**Bacteroides thetaiotaomicron prmA, Ribosomal protein L11 methyltransferase**

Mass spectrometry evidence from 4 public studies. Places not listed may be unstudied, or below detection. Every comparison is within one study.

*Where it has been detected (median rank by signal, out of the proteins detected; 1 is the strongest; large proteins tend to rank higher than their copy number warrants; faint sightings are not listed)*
cultured cells (Bacteroides thetaiotaomicron with Agathobacter rectalis) [rank 110 of 2000 (1 study)]
cultured cells [rank 1000 of 2000 (3 studies, 99 to 1200)]

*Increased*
egg-white protein vs glucose as sole carbon source [Bacteroides thetaiotaomicron VPI-5482 cultures in minimal medium]: 2.9x (n=3)

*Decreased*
rokA (glucokinase) deletion vs wild type [whole cells of Bacteroides thetaiotaomicron VPI-5482]: 1.7x (n=5)
rokA deletion in ppGpp0 background vs ppGpp0 alone [whole cells of Bacteroides thetaiotaomicron VPI-5482]: 1.7x (n=6)